# TJP2, Tight junction protein 2 in Bos taurus [A0A3Q1NJS7]

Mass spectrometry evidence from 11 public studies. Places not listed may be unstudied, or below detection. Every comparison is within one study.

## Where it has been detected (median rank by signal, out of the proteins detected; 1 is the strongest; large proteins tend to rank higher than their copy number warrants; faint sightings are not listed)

* kidney | rank 630 of 5200 (1 study)
* arcuate nucleus | rank 590 of 4300 (1 study)
* MDBK cells (Bos taurus with Caprine alphaherpesvirus 1) | rank 690 of 3100 (1 study)
* blastocyst | rank 590 of 2200 (2 studies, 510 to 680)
* MDBK cells | rank 730 of 3100 (1 study)
* rumen epithelium | rank 810 of 3000 (1 study)
* testis | rank 1300 of 4400 (1 study)
* anterior pituitary | rank 1700 of 3800 (1 study)
* submandibular gland | rank 1800 of 3100 (1 study)
* granulosa cells | rank 2100 of 4100 (1 study)

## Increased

* pools of 4 in vivo-developed embryos from Holstein donor cows; blastocyst vs 8-12 cell stage: quantified only in blastocyst (n=4)